== Staphylococcus epidermidis ahpC – Alkyl hydroperoxide reductase C ==

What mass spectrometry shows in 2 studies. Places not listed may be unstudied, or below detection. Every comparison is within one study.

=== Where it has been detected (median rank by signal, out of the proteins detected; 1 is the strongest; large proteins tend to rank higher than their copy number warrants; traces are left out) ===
  cultured cells [no. 71 of 1600 (1 study)]

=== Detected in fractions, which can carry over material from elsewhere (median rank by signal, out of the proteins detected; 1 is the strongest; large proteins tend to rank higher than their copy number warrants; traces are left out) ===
  cultured cells, culture medium [no. 25 of 220 (1 study)]

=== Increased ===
  abfR reconstituted strain vs abfR deletion strain [Staphylococcus epidermidis RP62A cells in stationary phase culture]: 1.9x (n=3)

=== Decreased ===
  abfR deletion vs wild type [Staphylococcus epidermidis RP62A cells in stationary phase culture]: 1.8x (n=3)